Title: fptA – Fe(3+)-pyochelin receptor in Pseudomonas aeruginosa

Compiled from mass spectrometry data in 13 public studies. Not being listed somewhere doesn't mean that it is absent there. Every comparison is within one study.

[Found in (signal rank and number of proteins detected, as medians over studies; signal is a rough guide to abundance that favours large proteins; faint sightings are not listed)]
  pellicle biofilm	rank 92 of 1800 (1 study)
  cultured cells	rank 350 of 2800 (11 studies, middle half 170 to 840)
  cultured cells (Pseudomonas aeruginosa with Pseudomonas phage phiKZ)	rank 1200 of 3300 (1 study)

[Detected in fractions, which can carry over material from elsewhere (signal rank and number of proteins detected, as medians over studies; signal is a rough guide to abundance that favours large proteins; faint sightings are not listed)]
  cultured cells, membranes	rank 14 of 430 (1 study)

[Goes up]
  Pseudomonas aeruginosa clinical isolate LESB58 grown in cation-adjusted Mueller-Hinton broth; hydrogen peroxide (2 h) vs untreated 2 h control: 1.9-fold (n=4)

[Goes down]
  Pseudomonas aeruginosa PAO1 cells grown in LB; lon disruption mutant vs wild type, at 0 min after spectinomycin: 3.3-fold (n=3)
  Pseudomonas aeruginosa UCBPP-PA14 cells in MOPS minimal medium; nutrient-replete growth vs 48 h nitrogen starvation: 15-fold (n=4)